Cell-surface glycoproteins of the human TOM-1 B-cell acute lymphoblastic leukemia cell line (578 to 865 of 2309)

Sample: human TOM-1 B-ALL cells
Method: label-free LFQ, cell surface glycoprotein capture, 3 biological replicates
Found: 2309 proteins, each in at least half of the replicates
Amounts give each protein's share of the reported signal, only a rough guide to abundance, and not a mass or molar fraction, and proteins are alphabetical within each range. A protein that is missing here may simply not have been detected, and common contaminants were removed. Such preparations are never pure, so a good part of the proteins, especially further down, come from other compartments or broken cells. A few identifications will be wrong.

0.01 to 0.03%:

| gene name | protein name | usual location |
| --- | --- | --- |
| ABCF2 | ATP-binding cassette sub-family F member 2 |  |
| ACO2 | Aconitate hydratase, mitochondrial | mitochondrion |
| ADAM9 | Disintegrin and metalloproteinase domain-containing protein 9 | cell membrane and secreted |
| ADAR | Double-stranded RNA-specific adenosine deaminase | cytoplasm and nucleus |
| ADNP | Activity-dependent neuroprotector homeobox protein | nucleus and chromosome |
| AFG3L2 | Mitochondrial inner membrane m-AAA protease component AFG3L2 | mitochondrion |
| AHCTF1 | Protein ELYS | cytoplasm and nucleus |
| ALDH18A1 | Delta-1-pyrroline-5-carboxylate synthase | mitochondrion |
| ALDH1B1 | Aldehyde dehydrogenase X, mitochondrial | mitochondrion |
| AP2M1 | AP-2 complex subunit mu | cell membrane and membrane |
| ATP11A | Phospholipid-transporting ATPase IH | cell membrane and early endosome |
| BAZ1B | Tyrosine-protein kinase BAZ1B | nucleus |
| BDH1 | D-beta-hydroxybutyrate dehydrogenase, mitochondrial | mitochondrion |
| BLTP1 | Bridge-like lipid transfer protein family member 1 | cell membrane and endoplasmic reticulum |
| BTN3A2 | Butyrophilin subfamily 3 member A2 | cell membrane |
| CAP1 | Adenylyl cyclase-associated protein 1 | cell membrane |
| CAPZA1 | F-actin-capping protein subunit alpha-1 | cytoplasm and cytoskeleton |
| CAPZB | F-actin-capping protein subunit beta | cytoplasm and cytoskeleton |
| CCT7 | T-complex protein 1 subunit eta | cytoplasm |
| CD200 | OX-2 membrane glycoprotein | cell membrane |
| CD33 | Myeloid cell surface antigen CD33 | cell membrane and peroxisome |
| CD82 | CD82 antigen | cell membrane and cytoplasmic vesicle |
| CNN2 | Calponin-2 |  |
| COLGALT1 | Procollagen galactosyltransferase 1 | endoplasmic reticulum |
| COPB2 | Coatomer subunit beta' | cytoplasm and cytosol |
| COX6C | Cytochrome c oxidase subunit 6C | mitochondrion |
| CTPS1 | CTP synthase 1 | cytoplasm and cytosol |
| CYBA | Cytochrome b-245 light chain | cell membrane |
| CYBB | NADPH oxidase 2 | cell membrane |
| DCTN1 | Dynactin subunit 1 | cytoplasm and cytoskeleton |
| DECR1 | 2,4-dienoyl-CoA reductase [(3E)-enoyl-CoA-producing], mitochondrial | mitochondrion |
| DERL1 | Derlin-1 | endoplasmic reticulum |
| DIP2B | Disco-interacting protein 2 homolog B | cell projection and dendrite |
| DNAJA1 | DnaJ homolog subfamily A member 1 | membrane and cytoplasm |
| DNTT | DNA nucleotidylexotransferase | nucleus |
| DOCK2 | Dedicator of cytokinesis protein 2 | endomembrane system and cytoplasm |
| DOCK8 | Dedicator of cytokinesis protein 8 | cytoplasm and cell membrane |
| DPYSL2 | Dihydropyrimidinase-related protein 2 | cytoplasm and cytosol |
| ECHS1 | Enoyl-CoA hydratase, mitochondrial | mitochondrion |
| EIF3A | Eukaryotic translation initiation factor 3 subunit A | cytoplasm |
| EIF3B | Eukaryotic translation initiation factor 3 subunit B | cytoplasm and stress granule |
| ERAP2 | Endoplasmic reticulum aminopeptidase 2 | endoplasmic reticulum |
| ERLIN1 | Erlin-1 | endoplasmic reticulum |
| ERO1A | ERO1-like protein alpha | endoplasmic reticulum and Golgi |
| FAM3C | Protein FAM3C | secreted and cytoplasmic vesicle |
| FARSA | Phenylalanine--tRNA ligase alpha subunit | cytoplasm |
| FH | Fumarate hydratase, mitochondrial | mitochondrion and cytoplasm |
| FLII | Protein flightless-1 homolog | nucleus and cytoplasm |
| FLVCR1 | Choline/ethanolamine transporter FLVCR1 | cell membrane and mitochondrion |
| FZD2 | Frizzled-2 | membrane and cell membrane |
| GALK1 | Galactokinase |  |
| GK/GK3 | Glycerol kinase | mitochondrion and nucleus |
| GNA13 | Guanine nucleotide-binding protein subunit alpha-13 | cell membrane and melanosome |
| GNL3 | Guanine nucleotide-binding protein-like 3 | nucleus and nucleolus |
| GNS | N-acetylglucosamine-6-sulfatase | lysosome |
| GRB2 | Growth factor receptor-bound protein 2 | nucleus and cytoplasm |
| GSTP1 | Glutathione S-transferase P | cytoplasm and mitochondrion |
| H1-5 | Histone H1.5 | nucleus and chromosome |
| HACD3 | Very-long-chain (3R)-3-hydroxyacyl-CoA dehydratase 3 | endoplasmic reticulum |
| HEXB | Beta-hexosaminidase subunit beta | lysosome and cytoplasmic vesicle |
| HMGB1 | High mobility group protein B1 | nucleus and chromosome |
| HNRNPK | Heterogeneous nuclear ribonucleoprotein K | cytoplasm and nucleus |
| HNRNPUL2 | Heterogeneous nuclear ribonucleoprotein U-like protein 2 | nucleus |
| HS2ST1 | Heparan sulfate 2-O-sulfotransferase 1 | Golgi |
| IL10RB | Interleukin-10 receptor subunit beta | membrane |
| IL21R | Interleukin-21 receptor | membrane |
| ILF3 | Interleukin enhancer-binding factor 3 | nucleus and nucleolus |
| IMPDH2 | Inosine-5'-monophosphate dehydrogenase 2 | cytoplasm and nucleus |
| KARS1 | Lysine--tRNA ligase | cytoplasm and cytosol |
| KCNN4 | Intermediate conductance calcium-activated potassium channel protein 4 | cell membrane and cell projection |
| KHDRBS1 | KH domain-containing, RNA-binding, signal transduction-associated protein 1 | nucleus and cytoplasm |
| LDLR | Low-density lipoprotein receptor | cell membrane and membrane |
| LRRC8B | Volume-regulated anion channel subunit LRRC8B | cell membrane and endoplasmic reticulum |
| LUC7L2 | Putative RNA-binding protein Luc7-like 2 | nucleus and nucleoplasm |
| LY9 | T-lymphocyte surface antigen Ly-9 | membrane and cell membrane |
| LYN | Tyrosine-protein kinase Lyn | cell membrane and nucleus |
| MAN1B1 | Endoplasmic reticulum mannosyl-oligosaccharide 1,2-alpha-mannosidase | endoplasmic reticulum |
| MAN2A1 | Alpha-mannosidase 2 | Golgi |
| MAP2K2 | Dual specificity mitogen-activated protein kinase kinase 2 | cytoplasm and membrane |
| MCM3 | DNA replication licensing factor MCM3 | nucleus and chromosome |
| ME2 | NAD-dependent malic enzyme, mitochondrial | mitochondrion |
| MGRN1 | E3 ubiquitin-protein ligase MGRN1 | early endosome and cytoplasm |
| MSH2 | DNA mismatch repair protein Msh2 | nucleus and chromosome |
| MSH6 | DNA mismatch repair protein Msh6 | nucleus and chromosome |
| MTA2 | Metastasis-associated protein MTA2 | nucleus |
| MTHFD1 | C-1-tetrahydrofolate synthase, cytoplasmic | cytoplasm |
| MYL12A/MYL12B | Myosin regulatory light chain 12A |  |
| MYO9B | Unconventional myosin-IXb | cytoplasm and cell cortex |
| MYORG | Myogenesis-regulating glycosidase | nucleus and endoplasmic reticulum |
| NDUFB11 | NADH dehydrogenase [ubiquinone] 1 beta subcomplex subunit 11, mitochondrial | mitochondrion |
| NDUFS3 | NADH dehydrogenase [ubiquinone] iron-sulfur protein 3, mitochondrial | mitochondrion |
| NGLY1 | Peptide-N(4)-(N-acetyl-beta-glucosaminyl)asparagine amidase | cytoplasm |
| NIPSNAP1 | Protein NipSnap homolog 1 | mitochondrion |
| NPEPPS | Puromycin-sensitive aminopeptidase | cytoplasm and cytosol |
| NSF | Vesicle-fusing ATPase | cytoplasm |
| NSUN2 | RNA cytosine C(5)-methyltransferase NSUN2 | nucleus and nucleolus |
| NTRK2 | BDNF/NT-3 growth factors receptor | cell membrane and endosome membrane |
| NUP133 | Nuclear pore complex protein Nup133 | nucleus and nuclear pore complex |
| NUP214 | Nuclear pore complex protein Nup214 | nucleus and nuclear pore complex |
| PCBP2 | Poly(rC)-binding protein 2 | nucleus and cytoplasm |
| PCCA | Propionyl-CoA carboxylase alpha chain, mitochondrial | mitochondrion |
| PCK2 | Phosphoenolpyruvate carboxykinase [GTP], mitochondrial | mitochondrion |
| PDCD11 | Protein RRP5 homolog | nucleus and nucleolus |
| PDHB | Pyruvate dehydrogenase E1 component subunit beta, mitochondrial | mitochondrion |
| PDIA5 | Protein disulfide-isomerase A5 | endoplasmic reticulum |
| PDLIM1 | PDZ and LIM domain protein 1 | cytoplasm and cytoskeleton |
| PDLIM7 | PDZ and LIM domain protein 7 | cytoplasm and cytoskeleton |
| PDS5A | Sister chromatid cohesion protein PDS5 homolog A | nucleus |
| PGAM5 | Serine/threonine-protein phosphatase PGAM5, mitochondrial | mitochondrion |
| PLCB1 | 1-phosphatidylinositol 4,5-bisphosphate phosphodiesterase beta-1 | nucleus and cytoplasm |
| PPIB | Peptidyl-prolyl cis-trans isomerase B | virion and endoplasmic reticulum |
| PPM1F | Protein phosphatase 1F |  |
| PPP2R1A | Serine/threonine-protein phosphatase 2A 65 kDa regulatory subunit A alpha isoform | cytoplasm and nucleus |
| PRNP | Major prion protein | cell membrane and Golgi |
| PROCR | Endothelial protein C receptor | membrane |
| PRPF19 | Pre-mRNA-processing factor 19 | nucleus and nucleoplasm |
| PRPF6 | Pre-mRNA-processing factor 6 | nucleus and nucleoplasm |
| PSMC5 | 26S proteasome regulatory subunit 8 | cytoplasm and nucleus |
| PSMD2 | 26S proteasome non-ATPase regulatory subunit 2 |  |
| PSMD3 | 26S proteasome non-ATPase regulatory subunit 3 |  |
| PSME2 | Proteasome activator complex subunit 2 |  |
| PTBP1 | Polypyrimidine tract-binding protein 1 | nucleus |
| PTK2B | Protein-tyrosine kinase 2-beta | cytoplasm and perinuclear region |
| PTPRG | Receptor-type tyrosine-protein phosphatase gamma | membrane |
| RAB10 | Ras-related protein Rab-10 | cytoplasmic vesicle membrane and Golgi |
| RAB2A | Ras-related protein Rab-2A | endoplasmic reticulum and melanosome |
| RAB5C | Ras-related protein Rab-5C | cell membrane and early endosome membrane |
| RAB6A/RAB6B | Ras-related protein Rab-6A | Golgi and cytoplasmic vesicle |
| RAB7A | Ras-related protein Rab-7a | cytoplasmic vesicle and phagosome membrane |
| RASAL3 | RAS protein activator like-3 | cytoplasm and cell cortex |
| RB1 | Retinoblastoma-associated protein | nucleus and cytoplasm |
| RBM14 | RNA-binding protein 14 | nucleus and nucleolus |
| RBM25 | RNA-binding protein 25 | nucleus and cytoplasm |
| RELL1 | RELT-like protein 1 | cell membrane |
| RHOG | Rho-related GTP-binding protein RhoG | cell membrane |
| RPL30 | Large ribosomal subunit protein eL30 | cytoplasm |
| RPL36AL | Ribosomal protein eL42-like | cytoplasm |
| RPL6 | Large ribosomal subunit protein eL6 | cytoplasm and cytosol |
| RPLP1 | Large ribosomal subunit protein P1 |  |
| RPS12 | Small ribosomal subunit protein eS12 | cytoplasm and nucleus |
| RPS17 | Small ribosomal subunit protein eS17 | cytoplasm and nucleus |
| RPSA | Small ribosomal subunit protein uS2 | cell membrane and cytoplasm |
| RUVBL1 | RuvB-like 1 | nucleus and nucleoplasm |
| RUVBL2 | RuvB-like 2 | nucleus and nucleoplasm |
| SAMM50 | Sorting and assembly machinery component 50 homolog | mitochondrion and cytoplasm |
| SCP2 | Sterol carrier protein 2 | peroxisome and cytoplasm |
| SCRIB | Protein scribble homolog | cell membrane and cell junction |
| SDF2 | Stromal cell-derived factor 2 | secreted |
| SEC61A1 | Protein transport protein Sec61 subunit alpha isoform 1 | endoplasmic reticulum |
| SEC63 | Translocation protein SEC63 homolog | endoplasmic reticulum |
| SEMA4B | Semaphorin-4B | membrane |
| SEPTIN9 | Septin-9 | cytoplasm and cytoskeleton |
| SERBP1 | SERPINE1 mRNA-binding protein 1 | cytoplasm and nucleus |
| SF3B3 | Splicing factor 3B subunit 3 | nucleus |
| SFPQ | Splicing factor, proline- and glutamine-rich | nucleus and cytoplasm |
| SLC25A1 | Tricarboxylate transport protein, mitochondrial | mitochondrion |
| SLC25A12 | Electrogenic aspartate/glutamate antiporter SLC25A12, mitochondrial | mitochondrion |
| SLC31A1 | High affinity copper uptake protein 1 | cell membrane and early endosome membrane |
| SLC39A8 | Metal cation symporter ZIP8 | cell membrane and lysosome |
| SLC6A6 | Sodium- and chloride-dependent taurine transporter | cell membrane |
| SLC6A9 | Sodium- and chloride-dependent glycine transporter 1 | cell membrane |
| SLC7A11 | Cystine/glutamate transporter | cell membrane and cell projection |
| SMARCA4 | SWI/SNF-related matrix-associated actin-dependent regulator of chromatin subfamily A member 4 | nucleus |
| SMC4 | Structural maintenance of chromosomes protein 4 | nucleus and cytoplasm |
| SND1 | Staphylococcal nuclease domain-containing protein 1 | cytoplasm and nucleus |
| SON | Protein SON | nucleus |
| SPG7 | Mitochondrial inner membrane m-AAA protease component paraplegin | mitochondrion |
| SQOR | Sulfide:quinone oxidoreductase, mitochondrial | mitochondrion |
| SRRM1 | Serine/arginine repetitive matrix protein 1 | nucleus |
| SSR1 | Translocon-associated protein subunit alpha | endoplasmic reticulum |
| STAT1 | Signal transducer and activator of transcription 1-alpha/beta | cytoplasm and nucleus |
| STK10 | Serine/threonine-protein kinase 10 | cell membrane |
| SUPT16H | FACT complex subunit SPT16 | nucleus and chromosome |
| SV2A | Synaptic vesicle glycoprotein 2A | presynapse and cytoplasmic vesicle |
| TAP1 | Antigen peptide transporter 1 | endoplasmic reticulum |
| TAP2 | Antigen peptide transporter 2 | endoplasmic reticulum |
| TGFBR2 | TGF-beta receptor type-2 | cell membrane and membrane raft |
| THRAP3 | Thyroid hormone receptor-associated protein 3 | nucleus and nucleoplasm |
| TMED4 | Transmembrane emp24 domain-containing protein 4 | endoplasmic reticulum |
| TMEM123 | Porimin | membrane |
| TMEM63B | Mechanosensitive cation channel TMEM63B | cell membrane and endoplasmic reticulum |
| TMIGD2 | Transmembrane and immunoglobulin domain-containing protein 2 | cell membrane |
| TMPO | Lamina-associated polypeptide 2, isoform alpha | nucleus and chromosome |
| TMX1 | Thioredoxin-related transmembrane protein 1 | endoplasmic reticulum and mitochondrion |
| TOMM70 | Mitochondrial import receptor subunit TOM70 | mitochondrion |
| TRMT10C | tRNA methyltransferase 10 homolog C | mitochondrion |
| TTYH3 | Protein tweety homolog 3 | cell membrane |
| TUBA4A | Tubulin alpha-4A chain | cytoplasm and cytoskeleton |
| TXN | Thioredoxin | nucleus and cytoplasm |
| UBR4 | E3 ubiquitin-protein ligase UBR4 | cytoplasm and cytoskeleton |
| UPF1 | Regulator of nonsense transcripts 1 | cytoplasm and p-body |
| UQCRC1 | Cytochrome b-c1 complex subunit 1, mitochondrial | mitochondrion |
| USP9X | Ubiquitin carboxyl-terminal hydrolase 9X | cytoplasm and cytosol |
| VDAC1 | Non-selective voltage-gated ion channel VDAC1 | mitochondrion and cell membrane |
| WDR1 | WD repeat-containing protein 1 | cytoplasm and cytoskeleton |
| YWHAE | 14-3-3 protein epsilon | nucleus and cytoplasm |
| ZC3HAV1 | Zinc finger CCCH-type antiviral protein 1 | cytoplasm and nucleus |
| ZDHHC5 | Palmitoyltransferase ZDHHC5 | cell membrane and synapse |

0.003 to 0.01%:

| gene name | description | usual location |
| --- | --- | --- |
| AARS1 | Alanine--tRNA ligase, cytoplasmic | cytoplasm and nucleus |
| ACADVL | Very long-chain specific acyl-CoA dehydrogenase, mitochondrial | mitochondrion |
| ACLY | ATP-citrate synthase | cytoplasm and cytosol |
| ADAM15 | Disintegrin and metalloproteinase domain-containing protein 15 | endomembrane system and cell junction |
| ATP5MG | ATP synthase F(0) complex subunit g, mitochondrial | mitochondrion |
| ATP8B1 | Phospholipid-transporting ATPase IC | cell membrane and apical cell membrane |
| C16orf54 | Transmembrane protein C16orf54 | membrane |
| CADM4 | Cell adhesion molecule 4 | membrane |
| CAPN1 | Calpain-1 catalytic subunit | cytoplasm and cell membrane |
| CENPV | Centromere protein V | chromosome and centromere |
| CERS6 | Ceramide synthase 6 | endoplasmic reticulum |
| CNOT1 | CCR4-NOT transcription complex subunit 1 | cytoplasm and p-body |
| CNP | 2',3'-cyclic-nucleotide 3'-phosphodiesterase | membrane and melanosome |
| CSRP1 | Cysteine and glycine-rich protein 1 | nucleus |
| CSTB | Cystatin-B | cytoplasm and nucleus |
| CYB5R3 | NADH-cytochrome b5 reductase 3 | endoplasmic reticulum and mitochondrion |
| DDX19A | ATP-dependent RNA helicase DDX19A | cytoplasm and nucleus |
| DENND3 | DENN domain-containing protein 3 | cytoplasm |
| DISP1 | Protein dispatched homolog 1 | membrane |
| DNAJC13 | DnaJ homolog subfamily C member 13 | early endosome and early endosome membrane |
| DNM2 | Dynamin-2 | cytoplasm and cytoskeleton |
| EIF3C/EIF3CL | Eukaryotic translation initiation factor 3 subunit C | cytoplasm |
| EIF3F | Eukaryotic translation initiation factor 3 subunit F | cytoplasm |
| ERP29 | Endoplasmic reticulum resident protein 29 | endoplasmic reticulum and melanosome |
| FABP5 | Fatty acid-binding protein 5 | cytoplasm and nucleus |
| FAM120A | Constitutive coactivator of PPAR-gamma-like protein 1 | cytoplasm and cell membrane |
| FAM171B | Protein FAM171B | cytoplasmic granule and membrane |
| FIBP | Acidic fibroblast growth factor intracellular-binding protein | nucleus and endomembrane system |
| GART | Trifunctional purine biosynthetic protein adenosine-3 |  |
| GEMIN5 | Gem-associated protein 5 | nucleus and nucleoplasm |
| GNA15 | Guanine nucleotide-binding protein subunit alpha-15 |  |
| GPX1 | Glutathione peroxidase 1 | cytoplasm and mitochondrion |
| HDAC1 | Histone deacetylase 1 | nucleus |
| HLA-DQB1 | HLA class II histocompatibility antigen, DQ beta 1 chain | cell membrane and endoplasmic reticulum |
| HSD17B10 | 3-hydroxyacyl-CoA dehydrogenase type-2 | mitochondrion |
| HSPA1B/HSPA1A | Heat shock 70 kDa protein 1B | cytoplasm and cytoskeleton |
| IFNAR1 | Interferon alpha/beta receptor 1 | cell membrane and late endosome |
| IKZF1 | DNA-binding protein Ikaros | nucleus and cytoplasm |
| ILF2 | Interleukin enhancer-binding factor 2 | nucleus and nucleolus |
| KHSRP | Far upstream element-binding protein 2 | nucleus and cytoplasm |
| LAT2 | Linker for activation of T-cells family member 2 | cell membrane |
| LETM1 | Mitochondrial proton/calcium exchanger protein | mitochondrion |
| LILRB4 | Leukocyte immunoglobulin-like receptor subfamily B member 4 | cell membrane |
| LRFN1 | Leucine-rich repeat and fibronectin type III domain-containing protein 1 | membrane and synapse |
| MACF1 | Microtubule-actin cross-linking factor 1, isoforms 1/2/3/4/5 | cytoplasm and cytoskeleton |
| MCM2 | DNA replication licensing factor MCM2 | nucleus and chromosome |
| MRPS5 | Small ribosomal subunit protein uS5m | mitochondrion |
| NDUFA10 | NADH dehydrogenase [ubiquinone] 1 alpha subcomplex subunit 10, mitochondrial | mitochondrion |
| NOTCH1 | Neurogenic locus notch homolog protein 1 | cell membrane and late endosome membrane |
| P4HA1 | Prolyl 4-hydroxylase subunit alpha-1 | endoplasmic reticulum |
| PAG1 | Phosphoprotein associated with glycosphingolipid-enriched microdomains 1 | cell membrane |
| PES1 | Pescadillo homolog | nucleus and nucleolus |
| PRDX2 | Peroxiredoxin-2 | cytoplasm |
| PRDX6 | Peroxiredoxin-6 | cytoplasm and lysosome |
| PSMC2 | 26S proteasome regulatory subunit 7 | cytoplasm |
| PSMC4 | 26S proteasome regulatory subunit 6B | cytoplasm and nucleus |
| PTPRE | Receptor-type tyrosine-protein phosphatase epsilon | cell membrane and cytoplasm |
| PUM3 | Pumilio homolog 3 | nucleus and nucleolus |
| RAB14 | Ras-related protein Rab-14 | recycling endosome and early endosome membrane |
| RAD21 | Double-strand-break repair protein rad21 homolog | nucleus and chromosome |
| RBM39 | RNA-binding protein 39 | nucleus |
| RFC1 | Replication factor C subunit 1 | nucleus |
| RFC5 | Replication factor C subunit 5 | nucleus |
| RPL31 | Large ribosomal subunit protein eL31 | cytoplasm |
| RPL36 | Large ribosomal subunit protein eL36 | cytoplasm and cytosol |
| RTCB | RNA-splicing ligase RtcB homolog | nucleus and cytoplasm |
| SERINC5 | Serine incorporator 5 | cell membrane and cytoplasm |
| SERPINB1 | Leukocyte elastase inhibitor | secreted and cytoplasm |
| SLC5A3 | Sodium/myo-inositol cotransporter | apical cell membrane and basolateral cell membrane |
| SLC7A2 | Cationic amino acid transporter 2 | cell membrane |
| SMAGP | Small cell adhesion glycoprotein | cell membrane and cytoplasmic vesicle membrane |
| SMARCD2 | SWI/SNF-related matrix-associated actin-dependent regulator of chromatin subfamily D member 2 | nucleus |
| SMC2 | Structural maintenance of chromosomes protein 2 | nucleus and cytoplasm |
| SNRPD2 | Small nuclear ribonucleoprotein Sm D2 | cytoplasm and cytosol |
| SNRPD3 | Small nuclear ribonucleoprotein Sm D3 | cytoplasm and cytosol |
| SNX2 | Sorting nexin-2 | early endosome membrane and cell projection |
| SRP68 | Signal recognition particle subunit SRP68 | cytoplasm and nucleus |
| SRPRA | Signal recognition particle receptor subunit alpha | endoplasmic reticulum |
| SURF4 | Surfeit locus protein 4 | endoplasmic reticulum and Golgi |
| TAOK3 | Serine/threonine-protein kinase TAO3 | cytoplasm and cell membrane |
| TMED2 | Transmembrane emp24 domain-containing protein 2 | cytoplasmic vesicle membrane and cytoplasmic vesicle |
| TMEM165 | Putative divalent cation/proton antiporter TMEM165 | Golgi |
| TMEM33 | Transmembrane protein 33 | endoplasmic reticulum and melanosome |
| TPBG | Trophoblast glycoprotein | cell membrane |
| TPR | Nucleoprotein TPR | nucleus and nuclear pore complex |
| UGT3A2 | UDP-glucuronosyltransferase 3A2 | membrane |
| VAV1 | Proto-oncogene vav |  |
| VPREB1 | Immunoglobulin iota chain | endoplasmic reticulum |
| XPOT | Exportin-T | nucleus and cytoplasm |
| YWHAG | 14-3-3 protein gamma | cytoplasm and cytosol |